== Plasmodium falciparum ATP-dependent RNA helicase DRS1, putative (PF3D7_1251500) ==

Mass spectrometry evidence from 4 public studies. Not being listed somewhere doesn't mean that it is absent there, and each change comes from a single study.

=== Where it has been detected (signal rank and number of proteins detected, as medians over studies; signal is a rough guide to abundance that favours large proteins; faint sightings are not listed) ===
• asexual blood stage (Plasmodium falciparum with Homo sapiens) — no. 1000 of 5900 (1 study)
• gametocytes — no. 1200 of 4300 (1 study)
• cultured cells — no. 1500 of 3800 (2 studies, 470 to 2600)
• cultured cells (Plasmodium falciparum with Homo sapiens) — no. 1300 of 2500 (1 study)

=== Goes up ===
• Plasmodium falciparum parasites in cultured human red blood cells, whole cell lysate; GID2 knockout vs wild type: 1.6× (n=5)